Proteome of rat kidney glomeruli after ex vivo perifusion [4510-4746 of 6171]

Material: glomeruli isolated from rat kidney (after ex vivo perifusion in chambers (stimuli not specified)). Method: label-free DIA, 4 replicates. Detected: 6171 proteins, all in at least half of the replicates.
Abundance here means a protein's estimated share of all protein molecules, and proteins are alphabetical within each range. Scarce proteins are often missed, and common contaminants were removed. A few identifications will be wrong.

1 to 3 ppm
* Abca3
* Acbd6
* Adcy5
* Adgrl2
* Afap1l1
* Agl
* Aida
* Akr1c9
* Alg10b
* Alkbh7
* Amotl1
* Anks4b
* Anp32e
* Ap1s2
* Apbb2
* Apip
* Arfgef1
* Arhgap26
* Arhgef11
* Ark2n
* Armcx1
* Atg7
* Atp9b
* Atxn2
* Bid
* Borcs6
* Brcc3
* Brd3
* C10h17orf49
* C9h2orf88
* Cbl
* Ccl9
* Cfhr2l1
* Chmp7
* Clasp1
* Clcn3
* Cobll1
* Cog1
* Cog3
* Copz2
* Cpsf1
* Ctdp1
* Cwc15
* Cybb
* Cyp4v2
* Cyria
* Dbr1
* Ddi2
* Ddx51
* Dffa
* Dhx29
* Dlg3
* Dmac2
* Dmxl2
* Dyrk1a
* Egfl7
* Eif3m
* Eif4ebp1
* Eml3
* Enoph1
* Exosc10
* Exosc3
* Fam171a2
* Fam174a
* Fam89b
* Far1
* Fbxw17
* Fcgrt
* Fpgt
* Gatad2b
* Gcc1
* Gigyf2
* Gimap5
* Golm1
* Gstm4
* Gtf2f2
* Gtpbp6
* Hdac2
* Hecw2
* Herc4
* Ifih1
* Ifit1
* Ikbkg
* Ildr2
* Inpp5d
* Ints7
* Irag1
* Irf2bp1
* Itga9
* Itgb8
* Kcp
* Khnyn
* Kif3a
* Kif3b
* Klc2
* Klhl22
* Lama3
* Lamtor2
* Leo1
* Lmf1
* LOC134485139
* Mad2l1
* Map3k5
* Map4k3
* Map7
* Mapk10
* Mepce
* Micu3
* Miga2
* Mphosph10
* Mtfmt
* Mtmr10
* Mul1
* Myo9b
* Naa25
* Ndel1
* Nelfa
* Nol9
* Npc1
* Nrbp1
* Nsrp1
* Ntn1
* Ntng2
* Nudt13
* Nup188
* Nxpe3
* Oasl
* Opa3
* Osbpl10
* Oxr1
* P20762 Ig gamma-2C chain C region
* Paf1
* Pak4
* Pcyt2
* Pde1b
* Pgap1
* Phaf1
* Phax
* Phf10
* Pip5k1a
* Pla2g6
* Plau
* Plcd3
* Pm20d2
* Pogz
* Postn
* Ppil4
* Ppip5k2
* Ppm1l
* Ppp2r5d
* Ppp4r2
* Prnp
* Psmg2
* Ptprb
* Ptprk
* Pts
* Rab11fip1
* Rab28
* Ranbp10
* Rasa1
* Rbbp5
* Rbm22
* Rhbdf1
* Rmc1
* Rnf2
* Rnf214
* Rpf1
* Rps24-ps17
* Rsl1d1
* Sbf2
* Sde2
* Sema5a
* Shc1
* Shroom2
* Sipa1l3
* Slc27a3
* Slc2a5
* Slc34a2
* Slc43a3
* Slc44a4
* Slc4a1ap
* Slc51b
* Slc7a13
* Smarcd1
* Smchd1
* Smim8
* Smug1
* Sox17
* Spag7
* Spata13
* Spns1
* Srrm1
* Stard7
* Steap2
* Stk38l
* Sult1b1
* Sympk
* Tax1bp1
* Tecpr1
* Terf2
* Tfb2m
* Tie1
* Timmdc1
* Tmem143
* Tmem59
* Tmem79
* Tnxb
* Tor1a
* Trim47
* Trim56
* Trip4
* Tsnax
* Txlng
* Uba3
* Ubp1
* Uckl1
* Usp10
* Vcpip1
* Vps26c
* Vps41
* Vps50
* Vps53
* Wdr13
* Wdr24
* Wdr26
* Wdr43
* Wdr7
* Wnk1
* Xpo5
* Xrn1
* Ybx3
* Ythdc2
* Zfand3
* Zfp638
* Zhx3
* Zmynd8
* Znf143